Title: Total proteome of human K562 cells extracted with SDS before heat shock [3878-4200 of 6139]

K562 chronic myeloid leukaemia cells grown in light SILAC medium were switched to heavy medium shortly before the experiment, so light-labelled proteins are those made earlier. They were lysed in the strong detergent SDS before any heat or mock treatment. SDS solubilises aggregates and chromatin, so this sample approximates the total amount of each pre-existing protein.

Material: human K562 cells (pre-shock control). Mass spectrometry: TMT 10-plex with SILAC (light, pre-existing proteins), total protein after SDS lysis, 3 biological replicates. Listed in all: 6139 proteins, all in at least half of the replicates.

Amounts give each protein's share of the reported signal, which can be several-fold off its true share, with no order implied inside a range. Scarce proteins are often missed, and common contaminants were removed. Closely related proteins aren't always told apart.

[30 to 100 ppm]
Gene name,Description
A0A0B4J2A0,Sedoheptulokinase
AACS,Acetoacetyl-CoA synthetase
AAK1,AP2-associated protein kinase 1
ABHD11,sn-1-specific diacylglycerol lipase ABHD11
ACADS,"Short-chain-specific acyl-CoA dehydrogenase, mitochondrial"
ACOT8,Acyl-coenzyme A thioesterase 8
ADAT2,tRNA-specific adenosine deaminase 2
AFF4,AF4/FMR2 family member 4
AFTPH,Aftiphilin
AGAP3,"Arf-GAP with GTPase, ANK repeat and PH domain-containing protein 3"
ALKBH5,RNA demethylase ALKBH5
ANKRD52,Serine/threonine-protein phosphatase 6 regulatory ankyrin repeat subunit C
ANKS1A,Ankyrin repeat and SAM domain-containing protein 1A
AP1S1,AP-1 complex subunit sigma-1A
ARF6,ADP-ribosylation factor 6
ARHGAP21,Rho GTPase-activating protein 21
ARL2,ADP-ribosylation factor-like protein 2
ARMCX3,Armadillo repeat-containing X-linked protein 3
ATAD5,ATPase family AAA domain-containing protein 5
ATG4B,Cysteine protease ATG4B
ATP6V0A2,V-type proton ATPase 116 kDa subunit a 2
ATXN3,Ataxin-3
AURKB,Aurora kinase B
BACH1,Transcription regulator protein BACH1
BRD9,Bromodomain-containing protein 9
C19orf47,Uncharacterized protein C19orf47
C5orf22,UPF0489 protein C5orf22
CARHSP1,Calcium-regulated heat stable protein 1
CBX2,Chromobox protein homolog 2
CCDC117,Coiled-coil domain-containing protein 117
CCDC53,WASH complex subunit CCDC53
CCNDBP1,Cyclin-D1-binding protein 1
CD109,CD109 antigen
CDC42BPB,Serine/threonine-protein kinase MRCK beta
CDK4,Cyclin-dependent kinase 4
CFL2,Cofilin-2
CHAC2,Glutathione-specific gamma-glutamylcyclotransferase 2
CISD3,"CDGSH iron-sulfur domain-containing protein 3, mitochondrial"
CKS1B,Cyclin-dependent kinases regulatory subunit 1
CLASRP,CLK4-associating serine/arginine rich protein
CLK3,Dual-specificity protein kinase CLK3
CLP1,Polyribonucleotide 5'-hydroxyl-kinase Clp1
CMC1,COX assembly mitochondrial protein homolog
CMIP,C-Maf-inducing protein
CNOT7,CCR4-NOT transcription complex subunit 7
CNPY3,Protein canopy homolog 3
COA1,Cytochrome c oxidase assembly factor 1 homolog
COL3A1,Collagen alpha-1(III) chain
COMMD7,COMM domain-containing protein 7
COX15,Heme A synthase COX15
CREBBP,CREB-binding protein
CSTF2T,Cleavage stimulation factor subunit 2 tau variant
CXXC1,CXXC-type zinc finger protein 1
CYB5A,Cytochrome b5
CYB5B,Cytochrome b5 type B
CYCS,Cytochrome c
D2HGDH,"D-2-hydroxyglutarate dehydrogenase, mitochondrial"
DCTN3,Dynactin subunit 3
DDX49,Probable ATP-dependent RNA helicase DDX49
DHPS,Deoxyhypusine synthase
DHRS1,Dehydrogenase/reductase SDR family member 1
DIABLO,"Diablo homolog, mitochondrial"
DLG1,Disks large homolog 1
DNAJB14,DnaJ homolog subfamily B member 14
DNAJC12,DnaJ homolog subfamily C member 12
DNAJC13,DnaJ homolog subfamily C member 13
DNMT3B,DNA (cytosine-5)-methyltransferase 3B
DPYSL2,Dihydropyrimidinase-related protein 2
DTD1,D-aminoacyl-tRNA deacylase 1
DTWD1,tRNA-uridine aminocarboxypropyltransferase 1
DTWD2,tRNA-uridine aminocarboxypropyltransferase 2
DUSP12,Dual specificity protein phosphatase 12
DYRK1A,Dual specificity tyrosine-phosphorylation-regulated kinase 1A
EDEM3,ER degradation-enhancing alpha-mannosidase-like protein 3
ELMOD2,ELMO domain-containing protein 2
EMC10,ER membrane protein complex subunit 10
EPM2AIP1,EPM2A-interacting protein 1
ERGIC3,Endoplasmic reticulum-Golgi intermediate compartment protein 3
ESPL1,Separin
ESRRA,Steroid hormone receptor ERR1
EXOSC5,Exosome complex component RRP46
FADS1,Acyl-CoA (8-3)-desaturase
FAM76B,Protein FAM76B
FAM83A,Protein FAM83A
FAM91A1,Protein FAM91A1
FBXO22,F-box only protein 22
FBXO45,F-box/SPRY domain-containing protein 1
FMR1,Fragile X mental retardation protein 1
FNBP1,FNBP1 protein
FNDC3A,Fibronectin type-III domain-containing protein 3A
FPGT,Fucose-1-phosphate guanylyltransferase
FTSJ1,tRNA (cytidine(32)/guanosine(34)-2'-O)-methyltransferase
FUCA2,Plasma alpha-L-fucosidase
GAN,Gigaxonin
GATA1,Erythroid transcription factor
GFM2,"Ribosome-releasing factor 2, mitochondrial"
GIT2,ARF GTPase-activating protein GIT2
GMNN,Geminin
GMPPB,Mannose-1-phosphate guanylyltransferase catalytic subunit beta
GOLT1B,Vesicle transport protein GOT1B
GP1BB,Platelet glycoprotein Ib beta chain
GSTZ1,Maleylacetoacetate isomerase
GTPBP3,"5-taurinomethyluridine-[tRNA] synthase subunit GTPB3, mitochondrial"
GUF1,"Translation factor GUF1, mitochondrial"
HAUS2,HAUS augmin-like complex subunit 2
HAUS5,HAUS augmin-like complex subunit 5
HBQ1,Hemoglobin subunit theta-1
hCG_1984214,"HCG1984214, isoform CRA_a"
HEATR3,HEAT repeat-containing protein 3
HEBP1,Heme-binding protein 1
HECTD3,E3 ubiquitin-protein ligase HECTD3
HIRIP3,HIRA-interacting protein 3
HJURP,Holliday junction recognition protein
HPCAL1,Hippocalcin-like protein 1
HUS1,Checkpoint protein HUS1
IBTK,Inhibitor of Bruton tyrosine kinase
IFRD2,Interferon-related developmental regulator 2
ILK,Integrin-linked protein kinase
ILRUN,Protein ILRUN
ING5,Inhibitor of growth protein 5
INTS2,Integrator complex subunit 2
IQGAP3,Ras GTPase-activating-like protein IQGAP3
IRAK1,Interleukin-1 receptor-associated kinase 1
IRF2BPL,Probable E3 ubiquitin-protein ligase IRF2BPL
ISG15,Ubiquitin-like protein ISG15
ITCH,E3 ubiquitin-protein ligase Itchy homolog
ITPKA,Inositol-trisphosphate 3-kinase A
JUP,Junction plakoglobin
KCMF1,E3 ubiquitin-protein ligase KCMF1
KCTD9,BTB/POZ domain-containing protein KCTD9
KGD4,Alpha-ketoglutarate dehydrogenase component 4
KIAA1143,Uncharacterized protein KIAA1143
KIAA2013,Uncharacterized protein KIAA2013
KIF13A,Kinesin-like protein KIF13A
KIF3A,Kinesin-like protein
KLHDC4,Kelch domain-containing protein 4
KSR1,Kinase suppressor of Ras 1
LAMP2,Lysosome-associated membrane glycoprotein 2
LLGL1,Lethal(2) giant larvae protein homolog 1
LPCAT1,Lysophosphatidylcholine acyltransferase 1
LPCAT2,Lysophosphatidylcholine acyltransferase 2
LRSAM1,E3 ubiquitin-protein ligase LRSAM1
MACROD1,ADP-ribose glycohydrolase MACROD1
MAPDA,N6-Methyl-AMP deaminase
MARS2,"Methionine--tRNA ligase, mitochondrial"
MCAM,Cell surface glycoprotein MUC18
MCM3AP,Germinal-center associated nuclear protein
MED15,Mediator of RNA polymerase II transcription subunit 15
MED24,Mediator of RNA polymerase II transcription subunit 24
MED27,Mediator of RNA polymerase II transcription subunit 27
MEN1,Menin
MFF,Mitochondrial fission factor
MFN1,Mitofusin-1
MGAT2,"Alpha-1,6-mannosyl-glycoprotein 2-beta-N-acetylglucosaminyltransferase"
MICALL1,MICAL-like protein 1
MICOS13,MICOS complex subunit MIC13
MIEN1,Migration and invasion enhancer 1
MINDY3,Ubiquitin carboxyl-terminal hydrolase MINDY-3
MIPEP,Mitochondrial intermediate peptidase
MIS12,Protein MIS12 homolog
MLLT1,Protein ENL
MMTAG2,Multiple myeloma tumor-associated protein 2
MPC2,Mitochondrial pyruvate carrier 2
MPG,DNA-3-methyladenine glycosylase
MPZL1,Myelin protein zero-like protein 1
MRM1,"rRNA methyltransferase 1, mitochondrial"
MRPL14,Large ribosomal subunit protein uL14m
MRPL16,Large ribosomal subunit protein uL16m
MRPL48,"39S ribosomal protein L48, mitochondrial"
MRPL53,Large ribosomal subunit protein mL53
MRPS21,Small ribosomal subunit protein bS21m
MTA3,Metastasis-associated protein MTA3
MUL1,Mitochondrial ubiquitin ligase activator of NFKB 1
MVB12A,Multivesicular body subunit 12A
MYO19,Unconventional myosin-XIX
MYOC,Myocilin
NDUFA7,NADH dehydrogenase [ubiquinone] 1 alpha subcomplex subunit 7
NDUFB4,NADH dehydrogenase [ubiquinone] 1 beta subcomplex subunit 4
NEMP1,Nuclear envelope integral membrane protein 1
NFATC2IP,NFATC2-interacting protein
NFYC,Nuclear transcription factor Y subunit gamma
NKAP,NF-kappa-B-activating protein
NPM3,Nucleoplasmin-3
NUDT19,Acyl-coenzyme A diphosphatase NUDT19
ORC1,Origin recognition complex subunit 1
OSBPL11,Oxysterol-binding protein-related protein 11
OXSM,"3-oxoacyl-[acyl-carrier-protein] synthase, mitochondrial"
PACS1,Phosphofurin acidic cluster sorting protein 1
PAPOLG,Poly(A) polymerase gamma
PARD6B,Partitioning defective 6 homolog beta
PARP2,Poly [ADP-ribose] polymerase
PAXIP1,PAX-interacting protein 1
PAXX,Protein PAXX
PDIA5,Protein disulfide-isomerase A5
PDPK1,3-phosphoinositide-dependent protein kinase 1
PEX1,Peroxisome biogenesis factor 1
PHF10,PHD finger protein 10
PHF19,PHD finger protein 19
PHKG2,"Phosphorylase b kinase gamma catalytic chain, liver/testis isoform"
PHPT1,14 kDa phosphohistidine phosphatase
PHRF1,PHD and RING finger domain-containing protein 1
PIEZO1,Piezo-type mechanosensitive ion channel component 1
PIGT,GPI-anchor transamidase component PIGT
PLBD2,Putative phospholipase B-like 2
PLD6,Mitochondrial cardiolipin hydrolase
PMS1,PMS1 protein homolog 1
POFUT1,GDP-fucose protein O-fucosyltransferase 1
POLE2,DNA polymerase epsilon subunit 2
POLR2D,DNA-directed RNA polymerase II subunit RPB4
POLR2K,"DNA-directed RNA polymerases I, II, and III subunit RPABC4"
PPCS,Phosphopantothenate--cysteine ligase
PPP2CA,Serine/threonine-protein phosphatase 2A catalytic subunit alpha isoform
PPP3CC,Serine/threonine-protein phosphatase 2B catalytic subunit gamma isoform
PRKD2,Serine/threonine-protein kinase D2
PRMT6,Protein arginine N-methyltransferase 6
PTCD2,"Pentatricopeptide repeat-containing protein 2, mitochondrial"
PTPN7,Tyrosine-protein phosphatase non-receptor type 7
PUS3,tRNA pseudouridine(38/39) synthase
PXK,PX domain-containing protein kinase-like protein
PYCRL,Pyrroline-5-carboxylate reductase
PYM1,Partner of Y14 and mago
QPCTL,Glutaminyl-peptide cyclotransferase-like protein
RAB3IL1,Guanine nucleotide exchange factor for Rab-3A
RAB4A,Ras-related protein Rab-4A
RASA3,Ras GTPase-activating protein 3
RBM42,RNA-binding protein 42
RBMXL1,"RNA binding motif protein, X-linked-like-1"
RCC1L,RCC1-like G exchanging factor-like protein
RDH14,Retinol dehydrogenase 14
RFESD,Rieske domain-containing protein
RHOT1,Mitochondrial Rho GTPase 1
RILP,Rab-interacting lysosomal protein
RILPL1,RILP-like protein 1
RNF103-CHMP3,Protein RNF103-CHMP3
RNF220,E3 ubiquitin-protein ligase RNF220
RNF25,E3 ubiquitin-protein ligase RNF25
RPAP2,Putative RNA polymerase II subunit B1 CTD phosphatase RPAP2
RPP14,Ribonuclease P protein subunit p14
RPP40,"Ribonuclease P 40kDa subunit, isoform CRA_c"
RRP36,Ribosomal RNA processing protein 36 homolog
RTN4IP1,"NAD(P)H oxidoreductase RTN4IP1, mitochondrial"
RUFY3,Protein RUFY3
SAMD1,Atherin
SCARB1,SCARB1 protein
SCO2,"Protein SCO2 homolog, mitochondrial"
SEC61B,Protein transport protein Sec61 subunit beta
SENP3,Sentrin-specific protease 3
SENP6,Sentrin-specific protease 6
SETD1A,Histone-lysine N-methyltransferase SETD1A
SETX,Probable helicase senataxin
SH3BP5,SH3 domain-binding protein 5
SKP2,S-phase kinase-associated protein 2
SLAIN2,SLAIN motif-containing protein 2
SLC30A1,Proton-coupled zinc antiporter SLC30A1
SLC30A9,"Proton-coupled zinc antiporter SLC30A9, mitochondrial"
SLC33A1,Acetyl-coenzyme A transporter 1
SLC35B2,Adenosine 3'-phospho 5'-phosphosulfate transporter 1
SLC39A10,Zinc transporter ZIP10
SLC4A2,Anion exchange protein 2
SMIM12,Small integral membrane protein 12
SMYD3,Histone-lysine N-methyltransferase SMYD3
SNAPC4,snRNA-activating protein complex subunit 4
SNRPC,U1 small nuclear ribonucleoprotein C
SNX8,Sorting nexin-8
SOCS2,Suppressor of cytokine-signaling 2
SPRYD7,SPRY domain-containing protein 7
SPTY2D1,Protein SPT2 homolog
SSU72,RNA polymerase II subunit A C-terminal domain phosphatase SSU72
STARD7,"StAR-related lipid transfer protein 7, mitochondrial"
STK25,Serine/threonine-protein kinase 25
STK3,Serine/threonine-protein kinase 3
STRN3,Striatin-3
SUOX,"Sulfite oxidase, mitochondrial"
SYVN1,E3 ubiquitin-protein ligase synoviolin
TADA3,Transcriptional adapter 3
TAF10,Transcription initiation factor TFIID subunit 10
TAPT1,Transmembrane anterior posterior transformation protein 1 homolog
TDP2,Tyrosyl-DNA phosphodiesterase 2
TESC,Calcineurin B homologous protein 3
TEX264,Testis-expressed sequence 264 protein
TFR2,Transferrin receptor protein 2
TGFBRAP1,Transforming growth factor-beta receptor-associated protein 1
THNSL1,Threonine synthase-like 1
TIMM10,Mitochondrial import inner membrane translocase subunit Tim10
TMCO1,Calcium load-activated calcium channel
TMED1,Transmembrane emp24 domain-containing protein 1
TMED4,Transmembrane emp24 domain-containing protein 4
TMEM192,Transmembrane protein 192
TNFRSF8,Tumor necrosis factor receptor superfamily member 8
TNRC6B,Trinucleotide repeat-containing gene 6B protein
TOLLIP,Toll-interacting protein
TOR1AIP2,Torsin-1A-interacting protein 2
TPP1,Tripeptidyl-peptidase 1
TPST2,Protein-tyrosine sulfotransferase 2
TRAPPC9,Trafficking protein particle complex subunit 9
TRIM56,E3 ubiquitin-protein ligase TRIM56
TRMT13,tRNA:m(4)X modification enzyme TRM13 homolog
TTC19,"Tetratricopeptide repeat protein 19, mitochondrial"
TTC9C,Tetratricopeptide repeat protein 9C
TTF1,Transcription termination factor 1
TTI2,TELO2-interacting protein 2
TUBGCP3,Gamma-tubulin complex component 3
TXNL4B,Thioredoxin-like protein 4B
UBL7,Ubiquitin-like protein 7
UBN2,Ubinuclein-2
UBP1,Upstream-binding protein 1
UFSP2,Ufm1-specific protease 2
UQCC1,Ubiquinol-cytochrome c reductase complex assembly factor 1
USP1,Ubiquitin carboxyl-terminal hydrolase 1
USP28,Ubiquitin carboxyl-terminal hydrolase 28
UVRAG,UV radiation resistance-associated gene protein
VKORC1,Vitamin K epoxide reductase complex subunit 1
VWA5A,von Willebrand factor A domain-containing protein 5A
VWA8,von Willebrand factor A domain-containing protein 8
WDR73,Integrator complex assembly factor WDR73
YPEL5,Protein yippee-like 5
ZBTB21,Zinc finger and BTB domain-containing protein 21
ZBTB24,Zinc finger and BTB domain-containing protein 24
ZBTB33,Transcriptional regulator Kaiso
ZGPAT,Zinc finger CCCH-type with G patch domain-containing protein
ZHX1,Zinc fingers and homeoboxes protein 1
ZMYM1,Zinc finger MYM-type protein 1
ZNF574,Zinc finger protein 574